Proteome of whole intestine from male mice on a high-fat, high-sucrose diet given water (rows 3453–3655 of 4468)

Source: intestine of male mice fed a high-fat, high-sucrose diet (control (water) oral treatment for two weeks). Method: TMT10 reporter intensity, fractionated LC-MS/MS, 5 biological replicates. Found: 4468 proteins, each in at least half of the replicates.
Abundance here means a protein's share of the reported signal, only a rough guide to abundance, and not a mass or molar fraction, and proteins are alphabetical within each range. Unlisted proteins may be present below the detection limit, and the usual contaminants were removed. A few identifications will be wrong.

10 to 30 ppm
- Abcf2
- Adgrg7
- Agk
- Agpat1
- Akr1b8
- Alg2
- Ambp
- Ankib1
- Ankrd17
- Anp32e
- Ap1s1
- Ap2s1
- Apaf1
- Apip
- Arhgap21
- Arhgef18
- Atad1
- Atad2b
- Atg5
- Atp5mj
- Bag5
- Bckdk
- Bloc1s4
- Bod1l
- Brcc3
- Brd2
- C7
- Ccdc90b
- Ccdc91
- Ccl25
- Ccl6
- Ccz1
- Cdk1
- Cdkn1b
- Ceacam1
- Chmp1a
- Cirbp
- Cnot2
- Cog1
- Cog3
- Col6a5
- Cops7a
- Coq7
- Cox7b
- Cpn2
- Cpne1
- Crlf3
- Crybg1
- Cstf3
- Cyp2d12
- Cyria
- Dctpp1
- Ddhd1
- Ddt
- Ddx28
- Ddx56
- Egfr
- Eif3m
- Emc6
- Emc7
- Epb41
- Erc1
- Ergic2
- Exoc3
- Exoc7
- Faah
- Faf2
- Faim
- Fars2
- Filip1l
- Fnta
- Fsd1l
- Gabarapl2
- Galnt12
- Gorasp1
- Gtf3c2
- Gtf3c5
- H6pd
- Hdac2
- Herpud1
- Hip1
- Hnf4g
- Ints10
- IntS13
- Ints2
- Irag1
- Itgae
- Itpr1
- Itsn2
- Ivns1abp
- Kif13a
- Lgmn
- Lnpk
- Lsm7
- Lztfl1
- Macrod1
- Magi3
- Mark3
- Mat1a
- Mcam
- Mcur1
- Mepce
- Mfsd10
- Mocs3
- Mon2
- Mrrf
- Mt1
- Mtfp1
- Mtmr12
- Mtmr7
- Myg1
- Myo1f
- Myo1g
- Myo7a
- Nadk
- Ncstn
- Ndufaf1
- Necap1
- Nme3
- Nrp1
- Opa3
- Oxa1l
- Oxr1
- Pak4
- Parl
- Pdcd2
- Pdcd6
- Pdcl
- Pdlim4
- Phf14
- Ppp1r9b
- Ppp2r5e
- Ppp3cb
- Praf2
- Ptcd3
- Ptprf
- Protein C19orf12 homolog (Q8WUR0)
- Rab27a
- Rab3d
- Rabgap1l
- Rbck1
- Rbm26
- Rbm42
- Reg1
- Rfc1
- Rhbdf2
- Rnasel
- Rngtt
- Rprd2
- Rrp12
- Rtf1
- Sco1
- Scyl2
- Secisbp2l
- Sephs2
- Sgcd
- Slc15a1
- Slc25a51
- Slc30a9
- Slc46a1
- Slc4a4
- Slc6a8
- Slc9a1
- Smim20
- Snrk
- Snrpc
- Sorl1
- Sort1
- Sowahc
- Stambp
- Stat2
- Stat6
- Sun2
- Supv3l1
- Tbl1x
- Tcf25
- Tcirg1
- Tdrd7
- Tma7
- Tmed5
- Tmem11
- Tmem120a
- Tmem33
- Tnnt3
- Tnpo3
- Traf6
- Trappc3
- Trip12
- Tubal3
- Tysnd1
- Uevld
- Uhrf1
- Uvrag
- Vps33b
- Vps52
- Vwf
- Wdr13
- Yipf6
- Zc3h14
- Zfand2b
- Zfr
- Zfyve19
- Znf330